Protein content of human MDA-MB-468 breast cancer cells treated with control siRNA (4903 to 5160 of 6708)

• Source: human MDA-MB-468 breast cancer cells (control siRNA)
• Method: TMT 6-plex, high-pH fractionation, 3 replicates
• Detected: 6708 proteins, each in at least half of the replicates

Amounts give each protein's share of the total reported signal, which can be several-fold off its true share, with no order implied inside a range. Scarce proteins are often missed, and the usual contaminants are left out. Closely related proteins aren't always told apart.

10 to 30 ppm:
symbol,protein name
ABCC1,Multidrug resistance-associated protein 1
ABRAXAS1,BRCA1-A complex subunit Abraxas 1
ADH1C,Alcohol dehydrogenase 1C
ADIRF,Adipogenesis regulatory factor
ADO,2-aminoethanethiol dioxygenase
AGAP3,"Arf-GAP with GTPase, ANK repeat and PH domain-containing protein 3"
AGFG2,Arf-GAP domain and FG repeat-containing protein 2
AGPAT1,1-acyl-sn-glycerol-3-phosphate acyltransferase alpha
AHCYL2,Adenosylhomocysteinase 3
AHDC1,Transcription factor Gibbin
AMFR,E3 ubiquitin-protein ligase AMFR
ANAPC2,Anaphase-promoting complex subunit 2
ANKRD50,Ankyrin repeat domain-containing protein 50
ANKRD52,Serine/threonine-protein phosphatase 6 regulatory ankyrin repeat subunit C
AP3S2,AP-3 complex subunit sigma-2
APC,Adenomatous polyposis coli protein
APOBEC3C,DNA dC->dU-editing enzyme APOBEC-3C
ARFGEF3,Brefeldin A-inhibited guanine nucleotide-exchange protein 3
ARIH2,E3 ubiquitin-protein ligase ARIH2
ASDURF,ASNSD1 upstream open reading frame protein
ATG7,Ubiquitin-like modifier-activating enzyme ATG7
ATP7A,Copper-transporting ATPase 1
ATPAF2,ATP synthase mitochondrial F1 complex assembly factor 2
B3GALT6,"Beta-1,3-galactosyltransferase 6"
B4GALT4,"Beta-1,4-galactosyltransferase 4"
BAG4,BAG family molecular chaperone regulator 4
BIN3,Bridging integrator 3
BRAF,Serine/threonine-protein kinase B-raf
BRAP,BRCA1-associated protein
BRCC3,Lys-63-specific deubiquitinase BRCC36
BRD7,Bromodomain-containing protein 7
BRMS1,"Breast cancer metastasis suppressor 1, isoform CRA_c"
BRMS1L,Breast cancer metastasis-suppressor 1-like protein
C2CD2L,Phospholipid transfer protein C2CD2L
C2orf69,Mitochondrial protein C2orf69
C7orf25,UPF0415 protein C7orf25
CAPN7,Calpain-7
CCDC127,Coiled-coil domain-containing protein 127
CCDC32,Coiled-coil domain-containing protein 32
CCM2,Cerebral cavernous malformations 2 protein
CCNK,Cyclin-K
CDCA5,Sororin
CEP55,Centrosomal protein of 55 kDa
CEPT1,Choline/ethanolaminephosphotransferase 1
CLCN3,H(+)/Cl(-) exchange transporter 3
CLIC3,Chloride intracellular channel protein 3
COQ8A,"Atypical kinase COQ8A, mitochondrial"
COX20,"Cytochrome c oxidase assembly protein COX20, mitochondrial"
CRBN,Protein cereblon
CUL7,Cullin-7
CYB5R2,NADH-cytochrome b5 reductase 2
DAAM1,Disheveled-associated activator of morphogenesis 1
DCTN6,Dynactin subunit 6
DDB2,DNA damage-binding protein 2
DLG3,"Discs, large homolog 3 (Neuroendocrine-dlg, Drosophila), isoform CRA_b"
DNAJB2,DnaJ homolog subfamily B member 2
DNAJC25,DnaJ homolog subfamily C member 25
DONSON,Protein downstream neighbor of Son
DPCD,Protein DPCD
DPH1,2-(3-amino-3-carboxypropyl)histidine synthase subunit 1
DPM3,Dolichol-phosphate mannosyltransferase subunit 3
DSN1,Kinetochore-associated protein DSN1 homolog
DST,Dystonin
DUS2,tRNA-dihydrouridine(20) synthase [NAD(P)+]-like
DUS3L,tRNA-dihydrouridine(47) synthase [NAD(P)(+)]-like
DUSP11,RNA/RNP complex-1-interacting phosphatase
DYM,Dymeclin
E2F4,Transcription factor E2F4
EIF4EBP1,Eukaryotic translation initiation factor 4E-binding protein 1
ELAVL2,ELAV-like protein 2
ELF1,ETS-related transcription factor Elf-1
ELL,RNA polymerase II elongation factor ELL
ELMOD2,ELMO domain-containing protein 2
ENDOD1,Endonuclease domain-containing 1 protein
EPHA2,Ephrin type-A receptor 2
ERICH5,Glutamate-rich protein 5
ESRRA,Steroid hormone receptor ERR1
EXOC6,Exocyst complex component 6
EXOSC1,Exosome complex component CSL4
EXOSC4,Exosome complex component RRP41
EXOSC5,Exosome complex component RRP46
EXT2,Exostosin-2
FAIM,Fas apoptotic inhibitory molecule 1
FAM107B,Protein FAM107B
FAM210B,"Protein FAM210B, mitochondrial"
FAM83D,Chromosome 20 open reading frame 129
FAR1,Fatty acyl-CoA reductase 1
FARS2,"Phenylalanine--tRNA ligase, mitochondrial"
FASTKD1,"FAST kinase domain-containing protein 1, mitochondrial"
FBXO11,F-box only protein 11
FEZ2,Fasciculation and elongation protein zeta-2
FHIP2B,FHF complex subunit HOOK-interacting protein 2B
FOXO3,Forkhead box protein O3
FOXP4,Forkhead box protein P4
FOXRED2,FAD-dependent oxidoreductase domain-containing protein 2
FTL,Ferritin light chain
GDE1,Glycerophosphodiester phosphodiesterase 1
GGA3,ADP-ribosylation factor-binding protein GGA3
GIT2,ARF GTPase-activating protein GIT2
GOLGA7,Golgin subfamily A member 7
GOLPH3L,Golgi phosphoprotein 3-like
GORASP1,Golgi reassembly-stacking protein 1
GPALPP1,GPALPP motifs-containing protein 1
GPR107,Protein GPR107
GRK6,G protein-coupled receptor kinase 6
GRN,Progranulin
HAUS1,HAUS augmin-like complex subunit 1
HDAC6,Protein deacetylase HDAC6
HERPUD1,Homocysteine-responsive endoplasmic reticulum-resident ubiquitin-like domain member 1 protein
HINT3,Adenosine 5'-monophosphoramidase HINT3
IAH1,Isoamyl acetate-hydrolyzing esterase 1 homolog
IFT172,Intraflagellar transport protein 172 homolog
IKBKE,Inhibitor of nuclear factor kappa-B kinase subunit epsilon
INPP5A,Inositol polyphosphate-5-phosphatase A
IRS2,Insulin receptor substrate 2
KBTBD2,Kelch repeat and BTB domain-containing protein 2
KCTD3,BTB/POZ domain-containing protein KCTD3
KLF5,Krueppel-like factor 5
KLK5,Kallikrein-5
L3MBTL2,Lethal(3)malignant brain tumor-like protein 2
LAMB3,Laminin subunit beta-3
LATS1,Serine/threonine-protein kinase LATS1
LENG1,Leukocyte receptor cluster member 1
LNPK,Endoplasmic reticulum junction formation protein lunapark
LYSMD2,LysM and putative peptidoglycan-binding domain-containing protein 2
MAPK8,Mitogen-activated protein kinase 8
MAPRE3,Microtubule-associated protein RP/EB family member 3
MARCHF6,E3 ubiquitin-protein ligase MARCHF6
MEF2D,Myocyte-specific enhancer factor 2D
MFN1,Mitofusin-1
MRPL55,Large ribosomal subunit protein mL55
MTERF3,"Transcription termination factor 3, mitochondrial"
MTMR14,"Phosphatidylinositol-3,5-bisphosphate 3-phosphatase MTMR14"
MTMR9,Myotubularin-related protein 9
NAGLU,Alpha-N-acetylglucosaminidase
NAT14,Probable N-acetyltransferase 14
NAV1,Neuron navigator 1
NFKBIB,NF-kappa-B inhibitor beta
NME7,Nucleoside diphosphate kinase homolog 7
NMES1,Normal mucosa of esophagus-specific gene 1 protein
NRM,Nurim
NT5DC3,5'-nucleotidase domain-containing protein 3
OXSM,"3-oxoacyl-[acyl-carrier-protein] synthase, mitochondrial"
PALM3,Paralemmin-3
PCGF6,Polycomb group RING finger protein 6
PCTP,Phosphatidylcholine transfer protein
PDE6D,"Retinal rod rhodopsin-sensitive cGMP 3',5'-cyclic phosphodiesterase subunit delta"
PECR,Peroxisomal trans-2-enoyl-CoA reductase
PGGT1B,Geranylgeranyl transferase type-1 subunit beta
PGM2L1,"Glucose 1,6-bisphosphate synthase"
PHKG2,"Phosphorylase b kinase gamma catalytic chain, liver/testis isoform"
PHRF1,PHD and RING finger domain-containing protein 1
PI4K2A,Phosphatidylinositol 4-kinase type 2-alpha
PIAS1,E3 SUMO-protein ligase PIAS1
PIMREG,Protein PIMREG
PLGRKT,Plasminogen receptor (KT)
PLP2,Proteolipid protein 2
PMS2,Mismatch repair endonuclease PMS2
PNISR,Arginine/serine-rich protein PNISR
POFUT2,GDP-fucose protein O-fucosyltransferase 2
POLR1D,DNA-directed RNA polymerases I and III subunit RPAC2
POLR2D,DNA-directed RNA polymerase II subunit RPB4
POLR2I,DNA-directed RNA polymerase II subunit RPB9
PPFIA3,Liprin-alpha-3
PPIC,Peptidyl-prolyl cis-trans isomerase C
PPM1L,Protein phosphatase 1L
PRKAG2,5'-AMP-activated protein kinase subunit gamma-2
PRMT9,Protein arginine N-methyltransferase 9
PROM2,Prominin-2
PSTPIP2,Proline-serine-threonine phosphatase-interacting protein 2
PTPN3,Tyrosine-protein phosphatase non-receptor type 3
PTRH1,Peptidyl-tRNA hydrolase
PUM2,Pumilio homolog 2
PYCR3,Pyrroline-5-carboxylate reductase 3
RAB2B,Ras-related protein Rab-2B
RAB34,"Ras-related protein Rab-34, isoform NARR"
RALGAPA2,Ral GTPase-activating protein subunit alpha-2
RBL2,Retinoblastoma-like protein 2
RBM45,RNA-binding protein 45
RBX1,E3 ubiquitin-protein ligase RBX1
RCOR2,REST corepressor 2
RFT1,Man(5)GlcNAc(2)-PP-dolichol translocation protein RFT1
RFX1,MHC class II regulatory factor RFX1
RFX5,DNA-binding protein RFX5
RINT1,RAD50-interacting protein 1
RMC1,Regulator of MON1-CCZ1 complex
RNF149,E3 ubiquitin-protein ligase RNF149
RNF220,E3 ubiquitin-protein ligase RNF220
RNF31,E3 ubiquitin-protein ligase RNF31
ROBO1,Roundabout homolog 1
RRM2B,Ribonucleoside-diphosphate reductase subunit M2 B
RYBP,RING1 and YY1-binding protein
SASS6,Spindle assembly abnormal protein 6 homolog
SAV1,Protein salvador homolog 1
SC5D,Lathosterol oxidase
SDF2,Stromal cell-derived factor 2
SERPINB2,Plasminogen activator inhibitor 2
SHC1,SHC-transforming protein 1
SHPRH,E3 ubiquitin-protein ligase SHPRH
SIGIRR,Single Ig IL-1-related receptor
SIPA1L1,Signal-induced proliferation-associated 1-like protein 1
SKA3,Spindle and kinetochore-associated protein 3
SLC12A4,Solute carrier family 12 member 4
SLC20A2,Sodium-dependent phosphate transporter 2
SLC25A15,Mitochondrial ornithine transporter 1
SLC25A21,Mitochondrial 2-oxodicarboxylate carrier
SLC35A4,SLC35A4 upstream open reading frame protein
SLC35F2,Solute carrier family 35 member F2
SLC7A11,Cystine/glutamate transporter
SLFN11,Schlafen family member 11
SMYD2,N-lysine methyltransferase SMYD2
SRBD1,S1 RNA-binding domain-containing protein 1
STEEP1,STING ER exit protein
STX16-NPEPL1,Protein STX16-NPEPL1
STX8,Syntaxin-8
SULT1A3,Sulfotransferase 1A3
TAOK2,Serine/threonine-protein kinase TAO2
TENT4B,Terminal nucleotidyltransferase 4B
TERF2IP,Telomeric repeat-binding factor 2-interacting protein 1
TGFBRAP1,Transforming growth factor-beta receptor-associated protein 1
THAP12,52 kDa repressor of the inhibitor of the protein kinase
TIMM8B,Mitochondrial import inner membrane translocase subunit Tim8 B
TIPIN,TIMELESS-interacting protein
TMEM106B,Transmembrane protein 106B
TMEM126B,"Complex I assembly factor TMEM126B, mitochondrial"
TMUB1,Transmembrane and ubiquitin-like domain-containing protein 1
TOM1L1,TOM1-like protein 1
TP53I11,Tumor protein p53-inducible protein 11
TPRG1L,Tumor protein p63-regulated gene 1-like protein
TSC22D3,TSC22 domain family protein 3
TSPYL1,Testis-specific Y-encoded-like protein 1
TTC38,Tetratricopeptide repeat protein 38
TTC7A,Tetratricopeptide repeat protein 7A
TTC9,Tetratricopeptide repeat protein 9A
UBC,Polyubiquitin-C
UBE2E3,Ubiquitin-conjugating enzyme E2 E3
UBL5,Ubiquitin-like protein 5
UNG,Uracil-DNA glycosylase
USF2,Upstream stimulatory factor 2
VIMP,Selenoprotein S
VPS8,Vacuolar protein sorting-associated protein 8 homolog
WASF1,Actin-binding protein WASF1
WDFY1,WD repeat and FYVE domain-containing protein 1
WDR13,WD repeat-containing protein 13
WDR41,WD repeat-containing protein 41
XPC,DNA repair protein complementing XP-C cells
YTHDC2,3'-5' RNA helicase YTHDC2
ZC3H7B,Zinc finger CCCH domain-containing protein 7B
ZC3HAV1L,Zinc finger CCCH-type antiviral protein 1-like
ZFAND6,AN1-type zinc finger protein 6
ZFP91,E3 ubiquitin-protein ligase ZFP91
ZFPL1,Zinc finger protein-like 1
ZFYVE21,Zinc finger FYVE domain-containing protein 21
ZGPAT,Zinc finger CCCH-type with G patch domain-containing protein
ZMYND11,Zinc finger MYND domain-containing protein 11
ZNF574,Zinc finger protein 574
ZNF709,Zinc finger protein 709
ZSCAN18,Zinc finger and SCAN domain-containing protein 18